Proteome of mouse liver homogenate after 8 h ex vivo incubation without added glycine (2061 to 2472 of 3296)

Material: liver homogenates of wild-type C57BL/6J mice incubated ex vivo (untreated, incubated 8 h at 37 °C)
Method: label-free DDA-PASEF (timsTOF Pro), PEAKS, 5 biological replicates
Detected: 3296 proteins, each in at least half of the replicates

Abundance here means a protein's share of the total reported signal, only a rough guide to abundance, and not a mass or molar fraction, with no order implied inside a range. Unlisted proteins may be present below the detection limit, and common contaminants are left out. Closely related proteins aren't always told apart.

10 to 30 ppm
Abcb10 (ATP-binding cassette sub-family B member 10, mitochondrial)
Abhd16a (Phosphatidylserine lipase ABHD16A)
Abi1 (Abl interactor 1)
Acap2 (Arf-GAP with coiled-coil, ANK repeat and PH domain-containing protein 2)
Acin1 (Apoptotic chromatin condensation inducer in the nucleus)
Acot7 (Cytosolic acyl coenzyme A thioester hydrolase)
Acox3 (Peroxisomal acyl-coenzyme A oxidase 3)
Ado (2-aminoethanethiol dioxygenase)
Agt (Angiotensinogen)
Ahcyl1 (S-adenosylhomocysteine hydrolase-like protein 1)
Aif1 (Allograft inflammatory factor 1)
Akap13 (A-kinase anchor protein 13)
Alas1 (5-aminolevulinate synthase, non-specific, mitochondrial)
Alg5 (Dolichyl-phosphate beta-glucosyltransferase)
Ambp (Protein AMBP)
Ankfy1 (Rabankyrin-5)
Ap1g1 (AP-1 complex subunit gamma-1)
Apip (Methylthioribulose-1-phosphate dehydratase)
Arfgap1 (ADP-ribosylation factor GTPase-activating protein 1)
Arfgef2 (Brefeldin A-inhibited guanine nucleotide-exchange protein 2)
Arhgef1 (Rho guanine nucleotide exchange factor 1)
Arhgef18 (Rho guanine nucleotide exchange factor 18)
Arvcf (Splicing regulator ARVCF)
Ate1 (Arginyl-tRNA--protein transferase 1)
Atg4b (Cysteine protease ATG4B)
Atg7 (Ubiquitin-like modifier-activating enzyme ATG7)
Atl2 (Atlastin-2)
Atp13a1 (Endoplasmic reticulum transmembrane helix translocase)
Atp1a3 (Sodium/potassium-transporting ATPase subunit alpha-3)
Atp6v0a1 (V-type proton ATPase 116 kDa subunit a 1)
Atp6v1f (V-type proton ATPase subunit F)
Aup1 (Lipid droplet-regulating VLDL assembly factor AUP1)
Bag5 (BAG family molecular chaperone regulator 5)
Bcas3 (BCAS3 microtubule associated cell migration factor)
Bdh2 (Dehydrogenase/reductase SDR family member 6)
Birc6 (Dual E2 ubiquitin-conjugating enzyme/E3 ubiquitin-protein ligase BIRC6)
Bmp2k (BMP-2-inducible protein kinase)
Brca2 (Breast cancer type 2 susceptibility protein homolog)
Ca1 (Carbonic anhydrase 1)
Camp (Cathelicidin antimicrobial peptide)
Capg (Macrophage-capping protein)
Cars2 (Probable cysteine--tRNA ligase, mitochondrial)
Cavin1 (Caveolae-associated protein 1)
Cavin2 (Caveolae-associated protein 2)
Ccdc124 (Coiled-coil domain-containing protein 124)
Ccdc22 (Coiled-coil domain-containing protein 22)
Cdc42bpb (Serine/threonine-protein kinase MRCK beta)
Cdh1 (Cadherin-1)
Cdk5rap2 (CDK5 regulatory subunit-associated protein 2)
Cfb (Complement factor B)
Chac2 (Putative glutathione-specific gamma-glutamylcyclotransferase 2)
Ciao2b (Cytosolic iron-sulfur assembly component 2B)
Ckap5 (Cytoskeleton-associated protein 5)
Clcc1 (Chloride channel CLIC-like protein 1)
Clcn7 (H(+)/Cl(-) exchange transporter 7)
Cmpk2 (UMP-CMP kinase 2, mitochondrial)
Coa7 (Cytochrome c oxidase assembly factor 7)
Commd9 (COMM domain-containing protein 9)
Coq5 (2-methoxy-6-polyprenyl-1,4-benzoquinol methylase, mitochondrial)
Cpn1 (Carboxypeptidase N catalytic chain)
Cpsf1 (Cleavage and polyadenylation specificity factor subunit 1)
Crnkl1 (Crooked neck-like protein 1)
Cryzl1 (Quinone oxidoreductase-like protein 1)
Cstf3 (Cleavage stimulation factor subunit 3)
Ctbp1 (C-terminal-binding protein 1)
Cyp3a16 (Cytochrome P450 3A16)
Cyp4a10 (Cytochrome P450 4A10)
Cyp4a12a (Cytochrome P450 4A12A)
Cyp8b1 (7-alpha-hydroxycholest-4-en-3-one 12-alpha-hydroxylase)
Dcaf11 (DDB1- and CUL4-associated factor 11)
Dcn (Decorin)
Dctn4 (Dynactin subunit 4)
Dcun1d1 (DCN1-like protein 1)
Ddx46 (Probable ATP-dependent RNA helicase DDX46)
Dennd10 (DENN domain-containing protein 10)
Deptor (DEP domain-containing mTOR-interacting protein)
Dhrs7 (Dehydrogenase/reductase SDR family member 7)
Dhrs7b (Dehydrogenase/reductase SDR family member 7B)
Dicer1 (Endoribonuclease Dicer)
Dis3l2 (DIS3-like exonuclease 2)
Dlg3 (Disks large homolog 3)
Dnajb1 (DnaJ homolog subfamily B member 1)
Dnph1 (5-hydroxymethyl-dUMP N-hydrolase)
Dpf2 (Zinc finger protein ubi-d4)
Dpp9 (Dipeptidyl peptidase 9)
Dsc2 (Desmocollin-2)
Dtd2 (D-aminoacyl-tRNA deacylase 2)
Ece1 (Endothelin-converting enzyme 1)
Ecm1 (Extracellular matrix protein 1)
Ecpas (Proteasome adapter and scaffold protein ECM29)
Edc4 (Enhancer of mRNA-decapping protein 4)
Efhd2 (EF-hand domain-containing protein D2)
Efl1 (Elongation factor-like GTPase 1)
Eif2b4 (Translation initiation factor eIF2B subunit delta)
Eif2s3y (Eukaryotic translation initiation factor 2 subunit 3, Y-linked)
Emd (Emerin)
Exosc4 (Exosome complex component RRP41)
Exosc7 (Exosome complex exonuclease RRP42)
Exosc8 (Exosome complex component RRP43)
Faf1 (FAS-associated factor 1)
Fam98a (Protein FAM98A)
Fam98b (Protein FAM98B)
Farp1 (FERM, ARHGEF and pleckstrin domain-containing protein 1)
Farp2 (FERM, ARHGEF and pleckstrin domain-containing protein 2)
Fastkd2 (FAST kinase domain-containing protein 2, mitochondrial)
Fbl (rRNA 2'-O-methyltransferase fibrillarin)
Fbxo22 (F-box only protein 22)
Fermt3 (Fermitin family homolog 3)
Flii (Protein flightless-1 homolog)
Fmo2 (Dimethylaniline monooxygenase [N-oxide-forming] 2)
Fn3k (Fructosamine-3-kinase)
Ftsj3 (pre-rRNA 2'-O-ribose RNA methyltransferase FTSJ3)
Fuom (Fucose mutarotase)
Fxn (Frataxin, mitochondrial)
Galt (Galactose-1-phosphate uridylyltransferase)
Ganc (Neutral alpha-glucosidase C)
Gatm (Glycine amidinotransferase, mitochondrial)
Gcc2 (GRIP and coiled-coil domain-containing protein 2)
Gfm2 (Ribosome-releasing factor 2, mitochondrial)
Ggct (Gamma-glutamylcyclotransferase)
Glb1 (Beta-galactosidase)
Glyr1 (Cytokine-like nuclear factor N-PAC)
Gmfg (Glia maturation factor gamma)
Gmppa (Mannose-1-phosphate guanylyltransferase regulatory subunit alpha)
Gna11 (Guanine nucleotide-binding protein subunit alpha-11)
Gopc (Golgi-associated PDZ and coiled-coil motif-containing protein)
Gtf2i (General transcription factor II-I)
Gtpbp4 (GTP-binding protein 4)
Gucy1b1 (Guanylate cyclase soluble subunit beta-1)
Gyg1 (Glycogenin-1)
H2-Q8 (H-2 class I histocompatibility antigen, Q8 alpha chain)
Habp4 (Intracellular hyaluronan-binding protein 4)
Hbs1l (HBS1-like protein)
Hexa (Beta-hexosaminidase subunit alpha)
Hic2 (Hypermethylated in cancer 2 protein)
Hip1r (Huntingtin-interacting protein 1-related protein)
Hm13 (Signal peptide peptidase)
Hmgb2 (High mobility group protein B2)
Hmgn5 (High mobility group nucleosome-binding domain-containing protein 5)
Hmox1 (Heme oxygenase 1)
Hnrnpdl (Heterogeneous nuclear ribonucleoprotein D-like)
Hsd17b7 (3-keto-steroid reductase/17-beta-hydroxysteroid dehydrogenase 7)
Hspb1 (Heat shock protein beta-1)
Ido2 (Indoleamine 2,3-dioxygenase 2)
Ifit1 (Antiviral innate immune response effector IFIT1)
Ifit3 (Interferon-induced protein with tetratricopeptide repeats 3)
Ifitm3 (Interferon-induced transmembrane protein 3)
Ighg2b (Immunoglobulin heavy constant gamma 2B)
Ighm (Immunoglobulin heavy constant mu)
Inhca (Inhibitor of carbonic anhydrase)
Ipo4 (Importin-4)
Ipo7 (Importin-7)
Irf3 (Interferon regulatory factor 3)
Irgm1 (Immunity-related GTPase family M protein 1)
Itgb2 (Integrin beta-2)
Itpr2 (Inositol 1,4,5-trisphosphate-gated calcium channel ITPR2)
Kank2 (KN motif and ankyrin repeat domain-containing protein 2)
Kif21a (Kinesin-like protein KIF21A)
Klc4 (Kinesin light chain 4)
Kpna6 (Importin subunit alpha-7)
Krt7 (Keratin, type II cytoskeletal 7)
Lamb2 (Laminin subunit beta-2)
Lamp2 (Lysosome-associated membrane glycoprotein 2)
Ldah (Lipid droplet-associated hydrolase)
Ldlr (Low-density lipoprotein receptor)
Lgalsl (Galectin-related protein)
Lipa (Lysosomal acid lipase/cholesteryl ester hydrolase)
Lnpk (Endoplasmic reticulum junction formation protein lunapark)
Lrpap1 (Alpha-2-macroglobulin receptor-associated protein)
Lsm3 (U6 snRNA-associated Sm-like protein LSm3)
Luc7l3 (Luc7-like protein 3)
Lyn (Tyrosine-protein kinase Lyn)
Magi1 (Membrane-associated guanylate kinase, WW and PDZ domain-containing protein 1)
Man2b2 (Epididymis-specific alpha-mannosidase)
Map2k1 (Dual specificity mitogen-activated protein kinase kinase 1)
Map4 (Microtubule-associated protein 4)
Mapk9 (Mitogen-activated protein kinase 9)
Mcat (Malonyl-CoA-acyl carrier protein transacylase, mitochondrial)
Mcu (Calcium uniporter protein, mitochondrial)
Me2 (NAD-dependent malic enzyme, mitochondrial)
Mfn1 (Mitofusin-1)
Mgll (Monoglyceride lipase)
Micos13 (MICOS complex subunit MIC13)
Mindy1 (Ubiquitin carboxyl-terminal hydrolase MINDY-1)
Mnat1 (CDK-activating kinase assembly factor MAT1)
Mob1b (MOB kinase activator 1B)
Mocs1 (Molybdenum cofactor biosynthesis protein 1)
Mpi (Mannose-6-phosphate isomerase)
Mpp1 (55 kDa erythrocyte membrane protein)
Mprip (Myosin phosphatase Rho-interacting protein)
Mrc1 (Macrophage mannose receptor 1)
Mri1 (Methylthioribose-1-phosphate isomerase)
Mrpl1 (Large ribosomal subunit protein uL1m)
Mrpl11 (Large ribosomal subunit protein uL11m)
Mrpl13 (Large ribosomal subunit protein uL13m)
Mrpl19 (Large ribosomal subunit protein bL19m)
Mrpl30 (Large ribosomal subunit protein uL30m)
Mrpl37 (Large ribosomal subunit protein mL37)
Mrpl39 (Large ribosomal subunit protein mL39)
Mrpl41 (Large ribosomal subunit protein mL41)
Mrpl44 (Large ribosomal subunit protein mL44)
Mrpl46 (Large ribosomal subunit protein mL46)
Mrpl58 (Large ribosomal subunit protein mL62)
Mrps2 (Small ribosomal subunit protein uS2m)
Mrps22 (Small ribosomal subunit protein mS22)
Mrps23 (Small ribosomal subunit protein mS23)
Mrps35 (Small ribosomal subunit protein mS35)
Msi2 (RNA-binding protein Musashi homolog 2)
Mta2 (Metastasis-associated protein MTA2)
Mtif2 (Translation initiation factor IF-2, mitochondrial)
Mtor (Serine/threonine-protein kinase mTOR)
Mtss1 (Protein MTSS 1)
Mtus1 (Microtubule-associated tumor suppressor 1 homolog)
Mvk (Mevalonate kinase)
Myo5b (Unconventional myosin-Vb)
Myo9b (Unconventional myosin-IXb)
Naa50 (N-alpha-acetyltransferase 50)
Nagk (N-acetyl-D-glucosamine kinase)
Nanp (N-acylneuraminate-9-phosphatase)
Nceh1 (Neutral cholesterol ester hydrolase 1)
Nck1 (SH2/SH3 adapter protein Nck1)
Ncln (BOS complex subunit NCLN)
Ndufab1 (Acyl carrier protein, mitochondrial)
Ndufaf4 (NADH dehydrogenase [ubiquinone] 1 alpha subcomplex assembly factor 4)
Ndufc2 (NADH dehydrogenase [ubiquinone] 1 subunit C2)
Nherf2 (Na(+)/H(+) exchange regulatory cofactor NHE-RF2)
Niban1 (Protein Niban 1)
Nop16 (Nucleolar protein 16)
Nras (GTPase NRas)
Nsun2 (RNA cytosine C(5)-methyltransferase NSUN2)
Nudt4 (Diphosphoinositol polyphosphate phosphohydrolase 2)
Nup210 (Nuclear pore membrane glycoprotein 210)
Odr4 (Protein odr-4 homolog)
P01878 (Ig alpha chain C region)
Paf1 (RNA polymerase II-associated factor 1 homolog)
Pcmt1 (Protein-L-isoaspartate(D-aspartate) O-methyltransferase)
Pcnt (Pericentrin)
Pdcd4 (Programmed cell death protein 4)
Pde2a (cGMP-dependent 3',5'-cyclic phosphodiesterase)
Pds5a (Sister chromatid cohesion protein PDS5 homolog A)
Pepd (Xaa-Pro dipeptidase)
Pex19 (Peroxisomal biogenesis factor 19)
Pex6 (Peroxisomal ATPase PEX6)
Pfdn5 (Prefoldin subunit 5)
Phkg2 (Phosphorylase b kinase gamma catalytic chain, liver/testis isoform)
Pik3c3 (Phosphatidylinositol 3-kinase catalytic subunit type 3)
Pin1 (Peptidyl-prolyl cis-trans isomerase NIMA-interacting 1)
Pla2g15 (Lysosomal phospholipase A and acyltransferase)
Plbd1 (Phospholipase B-like 1)
Plcb3 (1-phosphatidylinositol 4,5-bisphosphate phosphodiesterase beta-3)
Plcg1 (1-phosphatidylinositol 4,5-bisphosphate phosphodiesterase gamma-1)
Poldip3 (Polymerase delta-interacting protein 3)
Polr2a (DNA-directed RNA polymerase II subunit RPB1)
Polr2h (DNA-directed RNA polymerases I, II, and III subunit RPABC3)
Ppfibp2 (Liprin-beta-2)
Ppie (Peptidyl-prolyl cis-trans isomerase E)
Ppm1f (Protein phosphatase 1F)
Ppp1r21 (Protein phosphatase 1 regulatory subunit 21)
Ppp1r9b (Neurabin-2)
Ppp2r2a (Serine/threonine-protein phosphatase 2A 55 kDa regulatory subunit B alpha isoform)
Ppp2r5e (Serine/threonine-protein phosphatase 2A 56 kDa regulatory subunit epsilon isoform)
Ppp6r1 (Serine/threonine-protein phosphatase 6 regulatory subunit 1)
Ppp6r3 (Serine/threonine-protein phosphatase 6 regulatory subunit 3)
Prcp (Lysosomal Pro-X carboxypeptidase)
Prkaca (cAMP-dependent protein kinase catalytic subunit alpha)
Prkar2b (cAMP-dependent protein kinase type II-beta regulatory subunit)
Prorsd1 (Prolyl-tRNA synthetase associated domain-containing protein 1)
Prpf40a (Pre-mRNA-processing factor 40 homolog A)
Prpsap2 (Phosphoribosyl pyrophosphate synthase-associated protein 2)
Prrc2c (Protein PRRC2C)
Psmb9 (Proteasome subunit beta type-9)
Psmd10 (26S proteasome non-ATPase regulatory subunit 10)
Psmd8 (26S proteasome non-ATPase regulatory subunit 8)
Ptges2 (Prostaglandin E synthase 2)
Ptpn23 (Tyrosine-protein phosphatase non-receptor type 23)
Ptprf (Receptor-type tyrosine-protein phosphatase F)
Pus7 (Pseudouridylate synthase 7 homolog)
Pxn (Paxillin)
Pycr3 (Pyrroline-5-carboxylate reductase 3)
Q9CYS6 (Uncharacterized protein C2orf72 homolog)
Qki (KH domain-containing RNA-binding protein QKI)
Rab21 (Ras-related protein Rab-21)
Rab5b (Ras-related protein Rab-5B)
Rabggta (Geranylgeranyl transferase type-2 subunit alpha)
Rad21 (Double-strand-break repair protein rad21 homolog)
Rae1 (mRNA export factor)
Rala (Ras-related protein Ral-A)
Rbbp5 (Retinoblastoma-binding protein 5)
Rbbp7 (Histone-binding protein RBBP7)
Rbks (Ribokinase)
Rbm10 (RNA-binding protein 10)
Rela (Transcription factor p65)
Retreg2 (Reticulophagy regulator 2)
Rhoa (Transforming protein RhoA)
Rhog (Rho-related GTP-binding protein RhoG)
Rhot2 (Mitochondrial Rho GTPase 2)
Rnaseh2c (Ribonuclease H2 subunit C)
Rnf213 (E3 ubiquitin-protein ligase RNF213)
Rock1 (Rho-associated protein kinase 1)
Rock2 (Rho-associated protein kinase 2)
Rps6ka1 (Ribosomal protein S6 kinase alpha-1)
Rras (Ras-related protein R-Ras)
Rsl1d1 (Ribosomal L1 domain-containing protein 1)
Rtn4 (Reticulon-4)
Safb2 (Scaffold attachment factor B2)
Sar1b (Small COPII coat GTPase SAR1B)
Sars2 (Serine--tRNA ligase, mitochondrial)
Sart1 (U4/U6.U5 tri-snRNP-associated protein 1)
Scarb1 (Scavenger receptor class B member 1)
Sco2 (Protein SCO2 homolog, mitochondrial)
Scyl1 (N-terminal kinase-like protein)
Sdhc (Succinate dehydrogenase cytochrome b560 subunit, mitochondrial)
Setd3 (Actin-histidine N-methyltransferase)
Sf3b4 (Splicing factor 3B subunit 4)
Sfxn5 (Sideroflexin-5)
Shc1 (SHC-transforming protein 1)
Shtn1 (Shootin-1)
Skp1 (S-phase kinase-associated protein 1)
Slc12a7 (Solute carrier family 12 member 7)
Slc2a2 (Solute carrier family 2, facilitated glucose transporter member 2)
Slc4a1 (Band 3 anion transport protein)
Slc4a4 (Electrogenic sodium bicarbonate cotransporter 1)
Slc6a13 (Sodium- and chloride-dependent GABA transporter 2)
Slco1a1 (Solute carrier organic anion transporter family member 1A1)
Sltm (SAFB-like transcription modulator)
Smap2 (Stromal membrane-associated protein 2)
Smarca4 (SWI/SNF-related matrix-associated actin-dependent regulator of chromatin subfamily A member 4)
Snf8 (Vacuolar-sorting protein SNF8)
Snw1 (SNW domain-containing protein 1)
Snx1 (Sorting nexin-1)
Snx27 (Sorting nexin-27)
Snx6 (Sorting nexin-6)
Soat2 (Sterol O-acyltransferase 2)
Son (Protein SON)
Srsf3 (Serine/arginine-rich splicing factor 3)
Srsf5 (Serine/arginine-rich splicing factor 5)
Srsf7 (Serine/arginine-rich splicing factor 7)
Stab1 (Stabilin-1)
Stom (Stomatin)
Stx7 (Syntaxin-7)
Stx8 (Syntaxin-8)
Stxbp2 (Syntaxin-binding protein 2)
Sult1c2 (Sulfotransferase 1C2)
Supv3l1 (ATP-dependent RNA helicase SUPV3L1, mitochondrial)
Surf1 (Surfeit locus protein 1)
Tango2 (Transport and Golgi organization 2 homolog)
Tap2 (Antigen peptide transporter 2)
Tapbp (Tapasin)
Tbc1d15 (TBC1 domain family member 15)
Tbc1d24 (TBC1 domain family member 24)
Tbca (Tubulin-specific chaperone A)
Tbcc (Tubulin-specific chaperone C)
Tcea1 (Transcription elongation factor A protein 1)
Tgoln2 (Trans-Golgi network integral membrane protein 2)
Them4 (Acyl-coenzyme A thioesterase THEM4)
Thoc1 (THO complex subunit 1)
Thumpd1 (THUMP domain-containing protein 1)
Tigar (Fructose-2,6-bisphosphatase TIGAR)
Timm13 (Mitochondrial import inner membrane translocase subunit Tim13)
Timm23 (Mitochondrial import inner membrane translocase subunit Tim23)
Timmdc1 (Complex I assembly factor TIMMDC1, mitochondrial)
Tjp3 (Tight junction protein ZO-3)
Tm7sf2 (Delta(14)-sterol reductase TM7SF2)
Tmem214 (Transmembrane protein 214)
Tmem30a (Cell cycle control protein 50A)
Togaram1 (TOG array regulator of axonemal microtubules protein 1)
Tollip (Toll-interacting protein)
Tom1 (Target of Myb1 membrane trafficking protein)
Tomm34 (Mitochondrial import receptor subunit TOM34)
Tor1aip1 (Torsin-1A-interacting protein 1)
Tp53rkb (EKC/KEOPS complex subunit Tp53rkb)
Trip4 (Activating signal cointegrator 1)
Trmt10c (tRNA methyltransferase 10 homolog C)
Tsnax (Translin-associated protein X)
Tut7 (Terminal uridylyltransferase 7)
Twf2 (Twinfilin-2)
U2surp (U2 snRNP-associated SURP motif-containing protein)
Uba2 (SUMO-activating enzyme subunit 2)
Uba6 (Ubiquitin-like modifier-activating enzyme 6)
Ubac2 (Ubiquitin-associated domain-containing protein 2)
Ubap2l (Ubiquitin-associated protein 2-like)
Ube2g1 (Ubiquitin-conjugating enzyme E2 G1)
Ube3a (Ubiquitin-protein ligase E3A)
Ubfd1 (Ubiquitin domain-containing protein UBFD1)
Ubqln1 (Ubiquilin-1)
Ubr3 (E3 ubiquitin-protein ligase UBR3)
Ubtf (Nucleolar transcription factor 1)
Ubxn6 (UBX domain-containing protein 6)
Uchl3 (Ubiquitin carboxyl-terminal hydrolase isozyme L3)
Ufsp2 (Ufm1-specific protease 2)
Uhrf2 (E3 ubiquitin-protein ligase UHRF2)
Umps (Uridine 5'-monophosphate synthase)
Upp2 (Uridine phosphorylase 2)
Uqcc2 (Ubiquinol-cytochrome c reductase complex assembly factor 2)
Usp15 (Ubiquitin carboxyl-terminal hydrolase 15)
Usp4 (Ubiquitin carboxyl-terminal hydrolase 4)
Usp7 (Ubiquitin carboxyl-terminal hydrolase 7)
Vps26c (Vacuolar protein sorting-associated protein 26C)
Vps36 (Vacuolar protein-sorting-associated protein 36)
Vps37c (Vacuolar protein sorting-associated protein 37C)
Vti1b (Vesicle transport through interaction with t-SNAREs homolog 1B)
Wdr26 (WD repeat-containing protein 26)
Xpo1 (Exportin-1)
Xpo7 (Exportin-7)
Xrcc6 (X-ray repair cross-complementing protein 6)
Ythdf3 (YTH domain-containing family protein 3)
Zc3h18 (Zinc finger CCCH domain-containing protein 18)
Zc3hc1 (Zinc finger C3HC-type protein 1)
Zmpste24 (CAAX prenyl protease 1 homolog)
Znfx1 (NFX1-type zinc finger-containing protein 1)
Zw10 (Centromere/kinetochore protein zw10 homolog)
Zzef1 (Zinc finger ZZ-type and EF-hand domain-containing protein 1)